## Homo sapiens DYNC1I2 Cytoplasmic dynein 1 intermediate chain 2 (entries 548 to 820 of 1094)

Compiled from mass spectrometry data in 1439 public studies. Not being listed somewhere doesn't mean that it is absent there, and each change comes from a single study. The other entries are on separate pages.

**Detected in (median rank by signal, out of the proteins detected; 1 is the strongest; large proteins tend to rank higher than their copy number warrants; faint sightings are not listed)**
- MCF10A cells  no. 1000 of 3400 (11 studies, middle half 930 to 1300)
- pancreatic tumor epithelium  no. 1000 of 3200 (1 study)
- Flp-In 293 cells  no. 1600 of 7700 (1 study)
- ML-2 cells  no. 1400 of 5800 (1 study)
- pancreatic cancer cells  no. 1400 of 6300 (3 studies, 1000 to 1700)
- MM6 cells  no. 1400 of 5900 (1 study)
- Caco-2 cells (Homo sapiens with Severe acute respiratory syndrome coronavirus 2)  no. 1300 of 5100 (4 studies, 830 to 2100)
- lymphoblastoid cells  no. 1100 of 3600 (2 studies, 1000 to 1100)
- memory T cells  no. 1300 of 5500 (1 study)
- SNU-C5 cells  no. 1600 of 8000 (1 study)
- UT-7 cells  no. 1400 of 5900 (1 study)
- THP-1 cells  no. 1200 of 4600 (18 studies, middle half 940 to 1400)
- olfactory mucosa  no. 1000 of 3300 (1 study)
- soleus muscle  no. 1200 of 4700 (2 studies, 910 to 1600)
- NCI-H929 cells  no. 1700 of 8500 (1 study)
- craniopharyngioma  no. 1100 of 3600 (1 study)
- HepG2 cells  no. 1400 of 6000 (20 studies, middle half 1200 to 1700)
- pancreas  no. 1100 of 3600 (6 studies, 960 to 2800)
- PL-21 cells  no. 1400 of 5700 (1 study)
- small airway  no. 930 of 2600 (1 study)
- skull bone marrow  no. 1200 of 4300 (1 study)
- iPS cells  no. 1000 of 3400 (5 studies, 600 to 1200)
- HFE145 cells  no. 890 of 2400 (1 study)
- OCI cells  no. 970 of 2900 (1 study)
- B cells  no. 980 of 2900 (3 studies, 630 to 1300)
- JJN-3 cells  no. 1700 of 8400 (1 study)
- CCRF-CEM cells  no. 1100 of 3600 (1 study)
- glomerulus  no. 780 of 1800 (4 studies, 710 to 1800)
- EBC-1 cells  no. 1300 of 5000 (2 studies, 880 to 1700)
- prostate  no. 920 of 2500 (3 studies, 780 to 1300)
- Capan-2 cells  no. 900 of 2400 (3 studies, 840 to 930)
- SK-N-BE(2) cells  no. 1500 of 6600 (2 studies, 1100 to 1800)
- SW1710 cells  no. 920 of 2500 (1 study)
- RD cells  no. 1600 of 7700 (2 studies, 1300 to 2000)
- CFPAC-1 cells  no. 860 of 2200 (2 studies, 800 to 920)
- left ventricle  no. 1300 of 5000 (5 studies, 1100 to 1900)
- T47D cells  no. 1200 of 4300 (8 studies, middle half 1100 to 1300)
- ReN-derived astrocytes  no. 890 of 2300 (1 study)
- GSC456 glioblastoma stem cells  no. 1600 of 7000 (1 study)
- meninges  no. 980 of 2800 (2 studies, 640 to 1300)
- intestine  no. 860 of 2200 (1 study)
- Ishikawa cells  no. 1400 of 5400 (2 studies, 1300 to 1400)
- hippocampus  no. 1200 of 4100 (4 studies, 1000 to 2100)
- epithelium overlying fibroblastic foci  no. 940 of 2500 (1 study)
- HEK293T cells (Homo sapiens with Severe acute respiratory syndrome coronavirus 2)  no. 1400 of 5200 (1 study)
- bone marrow  no. 1200 of 3800 (2 studies, 1100 to 1200)
- AML blasts  no. 1400 of 5800 (2 studies, 1300 to 1500)
- induced regulatory T cells  no. 1100 of 3500 (1 study)
- prostate cancer organoids  no. 1600 of 7100 (1 study)
- kidney organoids  no. 1200 of 3800 (2 studies, 1000 to 1300)
- PLB-985 cells  no. 1500 of 5900 (1 study)
- CD8+ CAR-T cells  no. 1500 of 6400 (1 study)
- H226 cells  no. 1100 of 3100 (1 study)
- MEG-01 cells  no. 1600 of 7300 (2 studies, 1500 to 1800)
- Huh-7 Lunet cells  no. 990 of 2700 (1 study)
- GP2d cells  no. 1500 of 6200 (1 study)
- cerebellum  no. 1200 of 3700 (5 studies, 920 to 1600)
- kidney  no. 1100 of 3200 (7 studies, 850 to 1700)
- SD-1 cells  no. 1500 of 5700 (1 study)
- differentiated SH-SY5Y cells  no. 700 of 1300 (1 study)
- pleura  no. 1400 of 5500 (1 study)
- LNCaP cells  no. 1500 of 6000 (7 studies, 780 to 3300)
- epidermis  no. 920 of 2300 (3 studies, 660 to 980)
- Ramos cells  no. 1300 of 4500 (5 studies, 970 to 2000)
- OCI-AML5 cells  no. 1500 of 5900 (1 study)
- thyroid gland  no. 1200 of 4100 (2 studies, 1100 to 1300)
- Jurkat cells  no. 1500 of 5900 (18 studies, middle half 990 to 1800)
- upper respiratory tract swabs (Homo sapiens with Severe acute respiratory syndrome coronavirus 2)  no. 670 of 1200 (1 study)
- HSMM-C3 cells  no. 1200 of 4100 (1 study)
- frontal cortex  no. 1200 of 3700 (3 studies, 1100 to 1200)
- HK-2 cells  no. 1300 of 4600 (2 studies, 590 to 2100)
- skin mast cells  no. 1000 of 2900 (1 study)
- HMC3 cells  no. 1800 of 8100 (2 studies, 1200 to 2400)
- MV4-11 cells  no. 1600 of 6700 (5 studies, 1100 to 4200)
- lymph node  no. 880 of 2000 (1 study)
- CD4+ T cells  no. 1700 of 7700 (3 studies, 1100 to 3900)
- SQ20B cells  no. 1100 of 3200 (1 study)
- jejunal enterocytes  no. 1500 of 6200 (1 study)
- activated CD4+ T cells  no. 1200 of 3400 (1 study)
- head and neck squamous cell carcinoma tumor  no. 1900 of 9200 (1 study)
- THP-1 macrophages (Homo sapiens with Vaccinia virus)  no. 1700 of 7200 (1 study)
- 22Rv1 cells  no. 1400 of 5100 (9 studies, middle half 1100 to 1600)
- white matter  no. 1000 of 2600 (5 studies, 580 to 1900)
- RMG-1 cells  no. 1000 of 2500 (1 study)
- MDA-MB-415 cells  no. 1300 of 4000 (1 study)
- AMO-1 cells  no. 1400 of 5300 (1 study)
- circulating osteoprogenitor cells  no. 1100 of 2900 (1 study)
- iPSC-derived endothelial cells  no. 1600 of 6700 (1 study)
- stem cell-derived islets  no. 1400 of 4700 (1 study)
- OCI-AML3 cells  no. 1400 of 5100 (2 studies, 1300 to 1500)
- H4 neuroglioma cells  no. 1200 of 3500 (1 study)
- myocardium  no. 1100 of 2800 (1 study)
- gastric cancer cell lines  no. 1700 of 7500 (1 study)
- iPSC-derived microglia  no. 1600 of 6500 (3 studies, 1100 to 1700)
- peripheral blood leukemia cells  no. 1500 of 5600 (3 studies, 1200 to 1600)
- OMM2.5 cells  no. 1200 of 3400 (1 study)
- adipose tissue mast cells  no. 1100 of 3000 (1 study)
- placenta  no. 910 of 2100 (2 studies, 650 to 1200)
- jejunal mucosa  no. 1600 of 6400 (1 study)
- bronchoalveolar lavage fluid  no. 890 of 2000 (3 studies, 290 to 2000)
- breast  no. 1000 of 2600 (5 studies, 660 to 1600)
- A375R cells  no. 1500 of 5600 (1 study)
- HCT116 cells  no. 1400 of 5100 (34 studies, middle half 1200 to 1900)
- H1792 cells  no. 1100 of 2900 (1 study)
- THP-1 cells (Homo sapiens with Semliki Forest virus)  no. 1400 of 4900 (1 study)
- exocrine pancreas parenchyma  no. 1000 of 2500 (1 study)
- olfactory neuroepithelial cells  no. 1100 of 2900 (1 study)
- oral squamous cell carcinoma tissue  no. 840 of 1700 (1 study)
- 293T cells (Homo sapiens with Severe acute respiratory syndrome coronavirus 2)  no. 1800 of 7600 (1 study)
- OMM2.3 cells  no. 1200 of 3300 (1 study)
- ChiPS4 cells  no. 1300 of 3900 (1 study)
- SNU-475 cells  no. 660 of 1000 (1 study)
- iPSC-derived skeletal muscle cells  no. 700 of 1200 (1 study)
- intermediate monocytes  no. 1300 of 4100 (1 study)
- MDA-MB-231-LM2 cells  no. 1600 of 5600 (1 study)
- ileum  no. 1200 of 3500 (1 study)
- MOLM-13 cells  no. 1600 of 5800 (3 studies, 630 to 1700)
- tear fluid  no. 1100 of 3000 (5 studies, 560 to 2000)
- pancreatic stroma  no. 1500 of 5300 (1 study)
- hepatocyte-like cells  no. 1200 of 3300 (1 study)
- muscle-tendon tissue  no. 1100 of 3000 (1 study)
- stratum corneum  no. 1200 of 3500 (1 study)
- CD4+CCR6+ T cells  no. 1500 of 5000 (1 study)
- H441 cells  no. 1900 of 7700 (2 studies, 1600 to 2100)
- brainstem  no. 1300 of 4000 (1 study)
- left ventricle myocardium  no. 1100 of 2700 (2 studies, 1000 to 1200)
- mobilized peripheral blood CD34+ cells  no. 1900 of 8300 (1 study)
- MKN cells  no. 1000 of 2200 (1 study)
- CD34+ bone marrow cells  no. 1400 of 4100 (1 study)
- H292 cells  no. 880 of 1700 (1 study)
- endometrial stromal cells  no. 770 of 1300 (1 study)
- pancreatic ductal adenocarcinoma cells  no. 820 of 1400 (1 study)
- JHOC-5 cells  no. 1800 of 6900 (2 studies, 1500 to 2100)
- RT-112 cells  no. 1100 of 2600 (2 studies, 1000 to 1200)
- SU-DIPGXIII cells  no. 1100 of 2600 (1 study)
- ACH-3P cells  no. 1100 of 2600 (1 study)
- Huh7 xenograft tumor (Homo sapiens with Mus musculus)  no. 1500 of 4400 (1 study)
- hepatic progenitor cells  no. 1300 of 3400 (1 study)
- lung alveoli  no. 900 of 1700 (1 study)
- Calu-3 cells  no. 1900 of 7400 (2 studies, 1300 to 2500)
- Burkitt lymphoma tumor  no. 1500 of 4900 (1 study)
- jejunal enteroids  no. 1800 of 6700 (1 study)
- amnion  no. 1000 of 2100 (1 study)
- blood neutrophils  no. 1300 of 3500 (8 studies, middle half 1000 to 1500)
- naive T cells  no. 1600 of 5400 (1 study)
- LNCaP-abl cells  no. 960 of 1900 (1 study)
- nasal secretions  no. 830 of 1400 (1 study)
- HT-29 cells  no. 1900 of 7100 (6 studies, 940 to 2100)
- CD8+ T cells  no. 1100 of 2400 (2 studies, 840 to 1300)
- Caki-1 cells  no. 1100 of 2200 (3 studies, 690 to 1200)
- astrocytes (Homo sapiens with Severe acute respiratory syndrome coronavirus 2)  no. 1700 of 5600 (1 study)
- A375 cells  no. 1700 of 5800 (13 studies, middle half 1500 to 2000)
- meningioma  no. 1000 of 2100 (1 study)
- chronic lymphocytic leukemia cells  no. 1400 of 3600 (2 studies, 1300 to 1500)
- heart  no. 1300 of 3500 (4 studies, 1000 to 1500)
- 2102Ep cells  no. 1300 of 3200 (1 study)
- PL45 cells  no. 1100 of 2500 (1 study)
- 293T cells  no. 1700 of 5400 (2 studies, 1600 to 1800)
- breast tumor  no. 1400 of 3700 (8 studies, middle half 1400 to 1500)
- triple-negative breast cancer cells  no. 1100 of 2300 (1 study)
- skeletal muscle fibers  no. 1000 of 2100 (4 studies, 740 to 1300)
- liver spheroids  no. 1800 of 5900 (1 study)
- intestinal organoid monolayers (Homo sapiens with microbial community)  no. 1800 of 6300 (1 study)
- thrombus  no. 1100 of 2300 (1 study)
- motor cortex  no. 1300 of 3000 (1 study)
- NUGC cells  no. 1100 of 2200 (1 study)
- NCH82 cells  no. 1200 of 2600 (1 study)
- liver microtissues  no. 840 of 1300 (1 study)
- THP-1 cells (Homo sapiens with Mycobacterium marinum)  no. 1300 of 3100 (1 study)
- CD8+ T cell clones  no. 1200 of 2800 (1 study)
- OVSAHO cells  no. 1600 of 5000 (1 study)
- ovarian carcinoma  no. 1500 of 4400 (1 study)
- alveoli  no. 870 of 1400 (1 study)
- prostate cancer cells  no. 2100 of 8400 (2 studies, 2000 to 2200)
- mesangial cells  no. 1900 of 6800 (1 study)
- SF188 cells  no. 1200 of 2800 (1 study)
- KM12 cells  no. 1700 of 5500 (2 studies, 1400 to 2100)
- mature scar  no. 880 of 1400 (1 study)
- thoracic aorta  no. 1900 of 6800 (1 study)
- amygdala  no. 980 of 1700 (1 study)
- dermis  no. 1200 of 2500 (2 studies, 930 to 1400)
- vertebra bone marrow  no. 1700 of 5400 (1 study)
- thymus  no. 1300 of 3100 (1 study)
- sonicate fluid  no. 1200 of 2700 (1 study)
- skin-derived mast cells  no. 1500 of 4100 (1 study)
- liver  no. 1600 of 4700 (19 studies, middle half 1500 to 2200)
- cortical plate  no. 1200 of 2600 (1 study)
- HEL92.1.7 cells  no. 1800 of 5800 (1 study)
- HEK293A cells  no. 1600 of 4400 (1 study)
- right ventricle myocardium  no. 1200 of 2600 (1 study)
- dermal interstitial fluid  no. 860 of 1300 (1 study)
- CD3+ T cells  no. 1300 of 3100 (1 study)
- umbilical cord blood  no. 1100 of 2200 (1 study)
- iPSC-derived macrophages  no. 1600 of 4500 (4 studies, 960 to 2500)
- primary hepatocytes  no. 1800 of 5400 (2 studies, 1400 to 2200)
- epidermis of skin equivalent  no. 1500 of 3700 (1 study)
- medulla oblongata  no. 1300 of 2900 (1 study)
- OV81.2 cells  no. 2100 of 7200 (1 study)
- SK-N-BE(2)-C cells  no. 1700 of 4700 (1 study)
- lung microvascular endothelial cells  no. 1700 of 4600 (1 study)
- BEAS-2B cells  no. 1200 of 2500 (3 studies, 400 to 2000)
- right atrial appendage  no. 1500 of 3900 (1 study)
- ventricular zone  no. 1200 of 2600 (1 study)
- glioma stem cells  no. 2100 of 7000 (3 studies, 1700 to 3900)
- regulatory T cells  no. 1400 of 3100 (1 study)
- astrocytes (Homo sapiens with Human immunodeficiency virus 1 with Severe acute respiratory syndrome coronavirus 2)  no. 1900 of 5600 (1 study)
- BT12 cells  no. 1200 of 2400 (1 study)
- brainstem organoids  no. 1400 of 3000 (1 study)
- carotid atherosclerotic plaque  no. 1400 of 3000 (2 studies, 540 to 2200)
- tumor-associated macrophages  no. 1700 of 4700 (2 studies, 870 to 2500)
- Flp-In T-REx 293 cells  no. 2300 of 8300 (1 study)
- NCM460 cells  no. 920 of 1300 (1 study)
- breast cell lines  no. 1200 of 2300 (1 study)
- SKM-1 cells  no. 2000 of 6000 (1 study)
- CuFi-5 cells  no. 1500 of 3700 (1 study)
- epithelial cells  no. 1400 of 2900 (1 study)
- NB4 cells  no. 1800 of 4900 (2 studies, 1400 to 2200)
- naive B cells  no. 1500 of 3300 (2 studies, 1000 to 1900)
- SUP-T1 cells  no. 1300 of 2700 (2 studies, 1100 to 1500)
- conventional CD4+ T cells  no. 1400 of 3000 (1 study)
- low-grade serous ovarian carcinoma cell lines  no. 1900 of 5500 (1 study)
- rectal cancer  no. 1600 of 4000 (1 study)
- OCI-Ly1 cells  no. 2300 of 7900 (1 study)
- adrenal medulla  no. 1300 of 2400 (1 study)
- acute myeloid leukemia cells  no. 1700 of 4300 (1 study)
- Huh7 cells (Homo sapiens with Severe acute respiratory syndrome coronavirus 2)  no. 2000 of 5900 (2 studies, 1800 to 2200)
- amniotic fluid cells  no. 1200 of 2200 (2 studies, 1200 to 1300)
- iPSC-derived podocytes  no. 1500 of 3400 (1 study)
- AML cells  no. 2000 of 5800 (4 studies, 1300 to 2700)
- HepaRG cells  no. 1200 of 2200 (2 studies, 1200 to 1300)
- CD4+ CAR-T cells  no. 1900 of 5100 (1 study)
- articular chondrocytes  no. 2300 of 7200 (1 study)
- MelJuSo cells  no. 1900 of 5000 (2 studies, 1800 to 2000)
- teratoma  no. 1600 of 3400 (1 study)
- colorectal tumor  no. 1700 of 4000 (5 studies, 990 to 1800)
- BJ fibroblasts  no. 1300 of 2500 (1 study)
- iPSC-derived cardioids  no. 1800 of 4600 (1 study)
- placental villi (Homo sapiens with Zika virus)  no. 1500 of 3200 (1 study)
- MDA-MB-436 cells  no. 1100 of 1600 (1 study)
- heart left ventricle  no. 1500 of 3100 (5 studies, 920 to 2200)
- MKN45 cells  no. 1300 of 2400 (1 study)
- HCT-15 cells  no. 2100 of 5900 (2 studies, 1800 to 2400)
- thyroid  no. 1200 of 1900 (1 study)
- RH36 cells  no. 1800 of 4300 (1 study)
- skeletal muscle  no. 1500 of 3100 (8 studies, middle half 1200 to 1900)
- MM.1S cells  no. 2100 of 5600 (8 studies, middle half 1700 to 2800)
- SNU-423 cells  no. 2200 of 6600 (1 study)
- temporal cortex  no. 1900 of 4800 (2 studies, 1600 to 2200)
- placental villi  no. 1600 of 3200 (1 study)
- low-density neutrophils  no. 1600 of 3200 (1 study)
- oocytes  no. 1200 of 1900 (1 study)
- sputum  no. 1200 of 1800 (1 study)
- proximal tubular epithelial cells  no. 2200 of 6400 (1 study)
- BE(2)-C cells  no. 2100 of 5400 (2 studies, 1400 to 2700)
- bile duct  no. 1900 of 4600 (1 study)
- anus  no. 1400 of 2600 (1 study)
- CaOV3 cells  no. 2000 of 5000 (1 study)
- gingival crevicular fluid (Homo sapiens with microbial community)  no. 1400 of 2500 (1 study)
- sperm  no. 2000 of 5000 (4 studies, 510 to 2500)
- temporal artery  no. 1900 of 4200 (1 study)
- hepatocyte spheroids  no. 1700 of 3200 (3 studies, 1400 to 1800)
- iPSC-derived midbrain progenitor cells  no. 2400 of 6700 (1 study)
- induced hepatocytes  no. 2300 of 5900 (1 study)
- hepatocytes  no. 1900 of 4100 (7 studies, 1600 to 2600)
- hESC-derived organoids  no. 2600 of 7200 (1 study)
- parietal cortex  no. 1800 of 3700 (1 study)
- carotid artery  no. 1400 of 2200 (1 study)
- temporal lobe  no. 1900 of 3800 (1 study)
- NCI-H660 cells  no. 3000 of 9500 (1 study)
- C1R cells  no. 1500 of 2200 (1 study)
- uterine fluid  no. 1500 of 2400 (1 study)
- CA1 region of hippocampus  no. 2300 of 5300 (1 study)
- bone marrow leukemic blasts  no. 1500 of 2200 (1 study)